## Scly (Selenocysteine lyase), Rattus norvegicus

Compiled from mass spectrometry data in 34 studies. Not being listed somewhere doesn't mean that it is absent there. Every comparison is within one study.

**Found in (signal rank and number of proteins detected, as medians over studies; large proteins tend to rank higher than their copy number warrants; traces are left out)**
- kidney: rank 760 of 4000 (6 studies, 730 to 870)
- liver: rank 910 of 3300 (12 studies, middle half 750 to 1100)
- kidney tubules: rank 1500 of 5900 (1 study)
- PC12 cells: rank 1100 of 2900 (2 studies, 970 to 1200)
- primary hepatocytes: rank 990 of 2200 (1 study)
- testis: rank 1600 of 2800 (1 study)
- lung: rank 2400 of 5100 (3 studies, 1800 to 2500)
- cerebellum molecular layer: rank 2500 of 5100 (1 study)
- spleen: rank 1800 of 2600 (1 study)
- brain: rank 2700 of 5500 (2 studies, 1600 to 3700)
- glomerulus: rank 3000 of 6200 (1 study)
- neurointermediate lobe of pituitary: rank 3300 of 7400 (2 studies, 3000 to 3700)
- oligodendrocyte precursor cells: rank 2300 of 3400 (1 study)
- cultured neuronal cells: rank 3200 of 6300 (1 study)
- hippocampus: rank 3600 of 6800 (4 studies, 3100 to 5100)
- cerebellar white matter: rank 3000 of 4900 (1 study)
- NR8383 cells: rank 3500 of 6000 (1 study)
- right ventricle: rank 3600 of 5300 (1 study)
- left ventricle: rank 3700 of 5400 (1 study)
- left atrium: rank 3800 of 5600 (1 study)
- right atrium: rank 4000 of 5700 (1 study)
- heart: rank 4600 of 6700 (1 study)
- spinal cord: rank 4800 of 7100 (1 study)

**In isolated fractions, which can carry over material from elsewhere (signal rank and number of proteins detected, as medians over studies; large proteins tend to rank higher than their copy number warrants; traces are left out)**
- outer renal cortex, depleted of abundant proteins: rank 410 of 1500 (1 study)
- juxtamedullary renal cortex, depleted of abundant proteins: rank 410 of 1500 (1 study)

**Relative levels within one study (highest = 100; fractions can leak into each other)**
- kidney 100, liver 94, lung 13, spleen 13, down to testis 4
- kidney 100, lung 15, skeletal muscle 9, testis 7

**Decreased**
- angiotumoroids of primary rat breast tumor cells co-cultured with adipose-derived microvascular fragments in low-attachment culture vs spheroids of rat adipose-derived microvascular fragments grown in low-attachment culture; angiotumoroid (tumor cells plus microvascular fragments) vs microvascular fragment spheroid: 1.8x (n=4)
- rat PC12 cells (total cell lysate); ATG5 knockout vs wild type: 1.5x (n=3)

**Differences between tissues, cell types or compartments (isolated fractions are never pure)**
- Rattus norvegicus; kidney vs lung: 8.4x higher (n=8, technical repeats)
- Rattus norvegicus; tubules vs glomeruli, after ex vivo perifusion: 3.6x higher (n=3)
- Rattus norvegicus; liver vs brain: 24x higher (n=8, technical repeats)
- Rattus norvegicus; lung vs kidney: 7x lower (n=4)
- Rattus norvegicus; leg muscle vs kidney: 9.9x lower (n=4)
- Rattus norvegicus; testis vs liver, both fresh frozen: 2.1x lower (n=4)
- Rattus norvegicus; testis vs kidney: 14x lower (n=4)
- Rattus norvegicus; testis vs liver: 5.8x lower (n=3)